Lactamide

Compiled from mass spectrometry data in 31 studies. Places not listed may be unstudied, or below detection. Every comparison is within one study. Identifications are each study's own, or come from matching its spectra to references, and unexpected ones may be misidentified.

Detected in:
  blood serum (Mus musculus): 5 studies
  blood plasma (Homo sapiens): 4 studies
  liver (Mus musculus): 3 studies
  blood plasma (Mus musculus): 2 studies
  heart (Mus musculus): 2 studies
  blood serum (Bos indicus): 1 study
  blood plasma (Bos taurus): 1 study
  uterine fluid (Bos taurus): 1 study
  duodenum (Canis lupus familiaris): 1 study
  ileum (Canis lupus familiaris): 1 study
  colon (Canis lupus familiaris): 1 study
  rectum (Canis lupus familiaris): 1 study
  biceps femoris muscle (Canis lupus familiaris): 1 study
  long digital extensor muscle (Canis lupus familiaris): 1 study
  feces (Felis catus): 1 study
  MDA-MB-468 cells (Homo sapiens): 1 study
  cerebrospinal fluid (Homo sapiens): 1 study
  blood serum (Homo sapiens): 1 study
  PC-3 cells (Homo sapiens): 1 study
  hPSC-derived Schwann cells (Homo sapiens): 1 study
  brain (Mesocricetus auratus): 1 study
  blood plasma (Mirounga angustirostris): 1 study
  kidney (Mus musculus): 1 study
  blood serum (Mus musculus with Pseudomonas aeruginosa): 1 study
  cecal contents (Mus musculus with Clostridium sporogenes): 1 study
  feces (Mus musculus with Clostridium sporogenes): 1 study
  urine (Mus musculus): 1 study
  skeletal muscle (Mus musculus): 1 study
  brain (Mus musculus): 1 study
  brain (Rattus norvegicus): 1 study
  feces (Sus scrofa): 1 study
  feces (microbial community with Canis lupus familiaris): 1 study
  small intestine lumen (microbial community with Homo sapiens): 1 study
  stool (microbial community with Homo sapiens): 1 study

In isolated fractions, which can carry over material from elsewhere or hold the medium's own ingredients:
  leaf, apoplastic fluid (Arabidopsis thaliana): 1 study

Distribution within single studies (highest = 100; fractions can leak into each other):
  Canis lupus familiaris: duodenum 100, ileum 84, colon 16, rectum 11

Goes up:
  clindamycin with placebo (days 26-28) vs baseline — feces of healthy adult domestic shorthair cats — 2x (n=8)
  clindamycin with placebo (end of 21-day treatment) vs baseline — feces of healthy adult domestic shorthair research cats — 34x (n=4)
  clindamycin with synbiotic (end of 21-day treatment) vs baseline — feces of healthy adult domestic shorthair research cats — 14x (n=7)
  day 6 vs day -1 in sham-dosed controls — feces of weaned piglets — 5.5x (n=4)

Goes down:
  60 min vs 0 min after glucose tolerance test without GLP-1, late fasting — blood plasma of fasting northern elephant seals — 1.8x (n=5)
  cows with metritis vs matched cows without metritis, on the day of metritis diagnosis — uterine fluid of Holstein dairy cows — 2.9x (n=52)